Zea mays isoleucine--tRNA ligase (LOC100273774) [K7WAM2]

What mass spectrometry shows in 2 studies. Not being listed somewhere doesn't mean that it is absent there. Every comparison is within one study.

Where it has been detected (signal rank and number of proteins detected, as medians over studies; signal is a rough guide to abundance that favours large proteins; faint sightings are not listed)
- root; rank 640 of 1000 (2 studies, 600 to 670)

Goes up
- leaves of popcorn maize seedlings of the osmotic-tolerant inbred line 1824-2; PEG osmotic stress vs control in tolerant line: 1.9x (n=3)
- leaves of popcorn maize seedlings of the osmotic-sensitive inbred line 1877-3; PEG osmotic stress vs control in sensitive line: 2.8x (n=3)